Title: Drosophila melanogaster EG:8D8.3 protein (EG:8D8.3)

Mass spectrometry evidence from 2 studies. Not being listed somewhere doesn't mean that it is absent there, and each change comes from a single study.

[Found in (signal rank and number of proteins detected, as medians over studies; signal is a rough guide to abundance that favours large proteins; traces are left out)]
S2R+ cells  #2400 of 4200 (1 study)

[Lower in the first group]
P. entomophila infection (6 h) vs uninfected, in dissected guts of adult male Drosophila melanogaster: 1.9x (n=5)
P. entomophila infection (16 h) vs uninfected, in dissected guts of adult male Drosophila melanogaster: 2.1x (n=5)
P. entomophila infection (16 h) vs uninfected, in dissected guts of adult female Drosophila melanogaster: 3.3x (n=5)